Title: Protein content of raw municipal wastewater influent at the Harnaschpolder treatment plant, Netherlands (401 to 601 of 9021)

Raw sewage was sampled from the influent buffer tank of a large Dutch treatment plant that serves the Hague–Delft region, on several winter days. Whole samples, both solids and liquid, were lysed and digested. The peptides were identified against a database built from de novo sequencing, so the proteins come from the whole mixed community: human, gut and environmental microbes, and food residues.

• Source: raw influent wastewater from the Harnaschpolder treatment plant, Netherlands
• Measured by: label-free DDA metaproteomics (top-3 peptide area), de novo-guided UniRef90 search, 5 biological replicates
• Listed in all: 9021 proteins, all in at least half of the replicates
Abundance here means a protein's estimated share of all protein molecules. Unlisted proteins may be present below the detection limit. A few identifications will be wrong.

gene or accession	description	organism	amount (%)
P82900	Non-specific lipid-transfer protein 2G	Triticum aestivum	0.039
UniRef100_UPI000671512A	50S ribosomal protein L21		0.039
UniRef100_UPI0011178525	50S ribosomal protein L21		0.039
UniRef100_UPI003006005F	50S ribosomal protein L21		0.039
UniRef100_UPI0027D987CF	50S ribosomal protein L21		0.039
rplU	Large ribosomal subunit protein bL21	Aeromonas hydrophila	0.039
J1777_06670	Nitrous-oxide reductase	Comamonas denitrificans	0.039
UniRef100_UPI0003813AE7	chaperonin GroEL		0.039
A0AA37G597	Protein-export protein SecB		0.039
secB	Protein-export chaperone SecB	Aeromonas hydrophila	0.039
UniRef100_UPI001BCBBCDD	protein-export chaperone SecB		0.039
UniRef100_UPI0022E6E191	protein-export chaperone SecB		0.039
CA1	Carbonic anhydrase 1	Homo sapiens	0.039
UniRef90_UPI0018AC139F	hypothetical protein		0.039
fba	Fructose-bisphosphate aldolase	Trichococcus flocculiformis	0.038
A0A936QGQ7	Alkyl hydroperoxide reductase C		0.038
UniRef90_UPI002AFE3B3B	porin		0.038
SAMN02745977_01612	Phasin family protein	Brachymonas denitrificans	0.038
CEACAM7	Cell adhesion molecule CEACAM7	Homo sapiens	0.038
UniRef90_UPI0018974E30	flagellin		0.037
A0A1C5PKK3	D-ribose-binding periplasmic protein		0.037
FHP91_14610	OmpA family protein	Denitromonas halophila	0.037
CD44	CD44 antigen	Homo sapiens	0.037
atpH	ATP synthase subunit delta	Aliarcobacter cryaerophilus	0.037
nuoH	NADH-quinone oxidoreductase subunit H	Alkanindiges hydrocarboniclasticus	0.037
mglB	D-galactose/methyl-galactoside binding periplasmic protein MglB	Aeromonas caviae	0.037
UniRef100_UPI0022E03DC0	galactose/glucose ABC transporter substrate-binding protein MglB		0.037
UniRef100_UPI0029B96C3D	dihydrolipoyl dehydrogenase		0.037
UniRef90_UPI000DCE6081	hypothetical protein		0.037
PREVCOP_04112	Rubredoxin	Segatella copri	0.037
A0A7K3H2G3	AfsR/SARP family transcriptional regulator		0.037
A0A3D1X3L4	glutamate dehydrogenase		0.037
ZG16B	Pancreatic adenocarcinoma up-regulated factor	Homo sapiens	0.037
UniRef90_UPI0001EB6984	Zymogen granule protein 16 homolog B		0.037
SAMN02745977_02351	Phosphatase	Brachymonas denitrificans	0.037
KTI3	Trypsin inhibitor A	Glycine max	0.037
A0A1G8TFN1	L-fucose isomerase		0.037
ERS852540_01899	Maltose-binding periplasmic proteins/domains	[Eubacterium] siraeum	0.037
LOC108989296	11S globulin seed storage protein 2-like	Juglans regia	0.037
N8VCB0	Isocitrate lyase		0.036
DW079_08990	DUF4988 domain-containing protein	Segatella copri	0.036
RJG51_05635	S-layer protein	Arcobacter sp. AZ-2023	0.036
A3860_20380	Nitrous oxide reductase	Niastella vici	0.036
A0A9W7PGA7	Rho termination factor N-terminal domain-containing protein		0.036
UniRef90_UPI0025D70FB3	OmpA family protein		0.036
rplR	Large ribosomal subunit protein uL18	Aliarcobacter cryaerophilus	0.036
UniRef100_UPI0021B5B46B	major outer membrane protein		0.036
UniRef90_UPI0021B5B46B	major outer membrane protein		0.036
UniRef100_UPI0008243183	cysteine synthase A		0.036
UniRef100_UPI0021B2B915	cysteine synthase A		0.036
cysK	Cysteine synthase	Arcobacter cryaerophilus	0.036
UniRef100_UPI0021B64F7B	cysteine synthase A		0.036
UniRef100_UPI0021B6BE97	cysteine synthase A		0.036
cysK	Cysteine synthase	Aliarcobacter cryaerophilus	0.036
GON26_09375	SusC/RagA family TonB-linked outer membrane protein	Flavobacterium hydrocarbonoxydans	0.036
glgP	Alpha-glucan phosphorylases family protein	Cloacibacterium normanense	0.036
UniRef100_UPI0005AAA954	50S ribosomal protein L10		0.035
rplJ	Large ribosomal subunit protein uL10	Aeromonas lusitana	0.035
UniRef100_UPI001C24784F	50S ribosomal protein L10		0.035
UniRef100_UPI0007181A37	50S ribosomal protein L10		0.035
UniRef100_UPI000370401F	50S ribosomal protein L10		0.035
UniRef100_UPI0023F01F75	50S ribosomal protein L10		0.035
A0A9D9YK98	Urease subunit alpha		0.035
fda	Fructose-bisphosphate aldolase	Phocaeicola vulgatus	0.035
flaB	Flagellin	Roseburia faecis	0.035
UniRef100_UPI0021B2FD17	thioredoxin-disulfide reductase		0.035
A0A494T4E2	Thioredoxin reductase		0.035
UniRef100_UPI000833D74A	thioredoxin-disulfide reductase		0.035
UniRef100_UPI0021B60123	thioredoxin-disulfide reductase		0.035
UniRef100_UPI0011DFFA88	thioredoxin-disulfide reductase		0.035
UniRef100_UPI0013DDD429	thioredoxin-disulfide reductase		0.035
UniRef100_UPI00112F0FAA	FAD-dependent oxidoreductase		0.035
trxB	Thioredoxin reductase	Arcobacter sp. AZ-2023	0.035
clpC	ATP-dependent Clp protease ATP-binding subunit ClpC	Ectopseudomonas oleovorans	0.035
rpoB	DNA-directed RNA polymerase subunit beta	Aneurinibacillus migulanus	0.035
A0A356I9K3	Peptide ABC transporter ATP-binding protein		0.035
NP7_01450	OmpA-like domain-containing protein	Faucicola osloensis	0.035
UniRef100_UPI0029DDDF34	FKBP-type peptidyl-prolyl cis-trans isomerase		0.035
J1777_07255	S-layer protein	Comamonas denitrificans	0.035
UniRef90_UPI003015728E	30S ribosomal protein S6		0.035
rpsF	Small ribosomal subunit protein bS6	Acinetobacter baumannii	0.035
SAMN05421733_101428	Head domain of trimeric autotransporter adhesin	Acinetobacter boissieri	0.035
TF	Ovotransferrin	Gallus gallus	0.034
G2HWZ2	Large ribosomal subunit protein bL17		0.034
SAMN05216375_10928	Thioredoxin	Trichococcus ilyis	0.034
B4DRW1	cDNA FLJ55805 highly similar to Keratin type II cytoskeletal 4	Homo sapiens	0.034
J1777_13305	Phasin family protein	Comamonas denitrificans	0.034
rplL	Large ribosomal subunit protein bL12	Arcobacter caeni	0.034
rplL	Large ribosomal subunit protein bL12	Faecalibacterium prausnitzii	0.034
ERS852497_02944	Uncharacterized protein	Agathobacter rectalis	0.034
HMPREF1064_03094	DUF4988 domain-containing protein	Phocaeicola dorei	0.034
A0A174DF98	Carbohydrate ABC transporter substrate-binding protein		0.034
A0A9E0GWT2	Fumarate hydratase		0.034
AX018_102034	Cell surface protein	Paracidovorax anthurii	0.033
UniRef90_UPI0003B5FFEC	OmpA family protein		0.033
A0A1G4SB34	Pyruvate phosphate dikinase		0.033
UniRef90_UPI001C267C49	hypothetical protein		0.033
Tci_000483	Large ribosomal subunit protein uL1c	Tanacetum cinerariifolium	0.033
A0A0A1VC18	Outer membrane protein		0.033
UniRef90_UPI0025FC95D0	formate C-acetyltransferase		0.033
UniRef90_UPI002014C883	hypothetical protein		0.033
UniRef100_UPI00283B85DC	acyl carrier protein		0.033
acpP	Acyl carrier protein	Phocaeicola vulgatus	0.033
nifJ	Pyruvate synthase	Segatella copri	0.033
P80026	Parvalbumin, muscle	Gallus gallus	0.033
SAMN02745977_01349	Phosphate-binding protein PstS	Brachymonas denitrificans	0.033
A0A258NH36	H.8-like outer-membrane lipoprotein		0.033
C3729_08535	DUF5116 domain-containing protein	Cloacibacterium normanense	0.033
CDH1	Cadherin-1	Homo sapiens	0.033
UniRef90_UPI001118E74D	hypothetical protein		0.033
SAMN06295912_13222	Phasin protein	Edaphosphingomonas laterariae	0.033
A0A354D3V1	Flagellin		0.033
DSG1	Desmoglein-1	Homo sapiens	0.032
SERPINB1	Leukocyte elastase inhibitor	Homo sapiens	0.032
UniRef90_UPI0005D0279A	leukocyte elastase inhibitor isoform X2		0.032
A0A3B9PNV5	Molecular chaperone GroEL		0.032
pnp	Polyribonucleotide nucleotidyltransferase	Segatella copri	0.032
A0A2G6YHB1	Putative porin		0.032
AZU1	Azurocidin	Homo sapiens	0.032
JEQ12_010136	Peptidase S1 domain-containing protein	Ovis aries	0.032
rplE	Large ribosomal subunit protein uL5	Aeromonas hydrophila	0.032
UniRef100_UPI000730BE8C	50S ribosomal protein L5		0.032
UniRef100_UPI000F5DB481	50S ribosomal protein L5		0.032
UniRef100_UPI000589C4C6	50S ribosomal protein L5		0.032
UniRef100_UPI0022E0F9B0	50S ribosomal protein L5		0.032
F7D73_07955	TonB-dependent receptor	Segatella copri	0.032
rpmE2	50S ribosomal protein L31	Acidovorax temperans	0.032
A0A1B3PQG5	50S ribosomal protein L31		0.032
A0A2P8KU08	50S ribosomal protein L31		0.032
FN976_08260	50S ribosomal protein L31	Caenimonas sedimenti	0.032
RAMLITH_03665	50S ribosomal protein L31	Ramlibacter lithotrophicus	0.032
EZ216_02500	50S ribosomal protein L31	Ramlibacter humi	0.032
UniRef90_UPI0026204688	porin		0.032
A0A9E0DPT7	Phosphate-binding protein		0.032
UniRef90_UPI002AA81041	BT_3928 family protein		0.032
rplB	Large ribosomal subunit protein uL2	Aliarcobacter cryaerophilus	0.032
phbB	Acetoacetyl-CoA reductase	Zoogloea oleivorans	0.032
CP965_07270	Flagellin	Halarcobacter mediterraneus	0.032
EHLA_3039	Propanediol dehydratase	Anaerobutyricum hallii	0.031
A0A2E8VCJ8	Glyceraldehyde-3-phosphate dehydrogenase		0.031
UniRef100_UPI0007314F8E	maltoporin		0.031
B5B0D5	Major allergen CM16	Triticum aestivum	0.031
ACBT_2062	Pyruvate/oxaloacetate carboxyltransferase	Aliarcobacter cibarius	0.031
UniRef90_UPI00223C563C	cadherin-17 isoform 9		0.031
CDH17	Cadherin-17	Homo sapiens	0.031
AACT_0560	Cytochrome c putative nitric oxide reductase small subunit	Arcobacter acticola	0.031
A0A3D3DAC1	Sugar ABC transporter substrate-binding protein		0.031
A0A0F2QB60	Large ribosomal subunit protein bL12		0.031
UniRef90_UPI00262E96DD	cell surface protein		0.031
AAI	Dimeric alpha-amylase inhibitor	Kengyilia batalinii	0.031
acpP	Acyl carrier protein	Arcobacter caeni	0.031
rplD	Large ribosomal subunit protein uL4	Acinetobacter baylyi	0.031
LOC109007180	Legumin B-like	Juglans regia	0.031
A0A1C5TEB6	D-galactose/methyl-galactoside binding periplasmic protein MglB		0.031
FYJ72_07350	Rubrerythrin family protein	Segatella copri	0.031
gap	Glyceraldehyde-3-phosphate dehydrogenase	Anaerostipes hadrus	0.03
gap_2	Glyceraldehyde-3-phosphate dehydrogenase	Anaerostipes hadrus	0.03
A7VCB1	ABC transporter solute-binding protein		0.03
CPA2	Carboxypeptidase A2	Homo sapiens	0.03
B7Z556	Alpha-2-HS-glycoprotein	Homo sapiens	0.03
UniRef90_UPI0018AF53DE	50S ribosomal protein L5		0.03
bcd_1	Acyl-CoA dehydrogenase	Faecalibacterium prausnitzii	0.03
UniRef90_UPI0013D4E19E	triose-phosphate isomerase		0.03
NGX11_01180	DsrE family protein	Aliarcobacter cryaerophilus	0.03
H8790_11050	Acetyl-CoA acetyltransferase	Oscillibacter hominis	0.03
A0A373KKE2	Dockerin domain-containing protein		0.03
A0A3M2VK41	High-affinity branched-chain amino acid ABC transporter		0.03
A0A3M3IZ65	Leucine ABC transporter subunit substrate-binding protein LivK		0.03
rpoA	DNA-directed RNA polymerase subunit alpha	Aliarcobacter cryaerophilus	0.03
UniRef100_UPI000D015107	DNA-directed RNA polymerase subunit alpha		0.03
groEL	Chaperonin GroEL	Wenyingzhuangia fucanilytica	0.03
M1B78_05845	TonB-dependent receptor	Bacteroides muris	0.029
M1B79_05235	TonB-dependent receptor	Bacteroides muris	0.029
A0A1Y5E0F1	Bifunctional aconitate hydratase 2/2-methylisocitrate dehydratase		0.029
UniRef100_UPI0021B352E6	cysteine synthase A		0.029
rplL	Large ribosomal subunit protein bL12	Collinsella tanakaei	0.029
SAMN02745977_00506	Superoxide dismutase	Brachymonas denitrificans	0.029
acpP	Acyl carrier protein	Zoogloea oleivorans	0.029
CALML5	Calmodulin-like protein 5	Homo sapiens	0.029
CJ670_09525	DNA starvation/stationary phase protection protein	Aliarcobacter cryaerophilus	0.029
rpsE	30S ribosomal protein S5	Aliarcobacter trophiarum	0.029
UniRef90_UPI00237E794F	TonB-dependent receptor plug domain-containing protein		0.029
rplS	Large ribosomal subunit protein bL19	Aliarcobacter thereius	0.029
groL	Chaperonin GroEL	Zoogloea oleivorans	0.029
R6DZX2	MotA/TolQ/ExbB proton channel family protein		0.029
tsf	Elongation factor Ts	Faecalibacterium prausnitzii	0.029
A0A8C2RJ39	P-type domain-containing protein	Capra hircus	0.029
A0A8C2RJC7	P-type domain-containing protein	Capra hircus	0.029
A0A8C2RH21	P-type domain-containing protein	Capra hircus	0.029
A0A970DGW9	Large ribosomal subunit protein bL12		0.029
CJ673_01790	Peptidyl-prolyl cis-trans isomerase	Aliarcobacter cryaerophilus	0.028
UniRef100_UPI000D01C315	peptidylprolyl isomerase		0.028
UniRef90_UPI001BCF2904	50S ribosomal protein L1		0.028
UniRef90_UPI0001F71299	Maltose ABC transporter periplasmic protein Arah 2		0.028
JEQ12_000604	alpha-amylase	Ovis aries	0.028
A0A564U1L3	Lipoprotein LipO		0.028
A0A7D7C3Z0	Enolase		0.028
atpD	ATP synthase subunit beta	Paraperlucidibaca baekdonensis	0.028
tsf	Elongation factor Ts	Cloacibacterium normanense	0.028
soxZ	Thiosulfate oxidation carrier complex protein SoxZ	Arcobacter sp. AZ-2023	0.028
AS859_01815	Thiosulfate oxidation carrier complex protein SoxZ	Aliarcobacter cryaerophilus	0.028